LRBA – LPS-responsive vesicle trafficking, beach and anchor containing, Equus caballus

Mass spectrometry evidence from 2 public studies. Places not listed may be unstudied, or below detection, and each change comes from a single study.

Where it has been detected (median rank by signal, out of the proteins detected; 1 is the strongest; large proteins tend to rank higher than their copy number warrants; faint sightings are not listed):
* endometrium — no. 1400 of 2000 (1 study)
* right atrium — no. 3000 of 4800 (1 study)
* left atrium — no. 3100 of 4500 (1 study)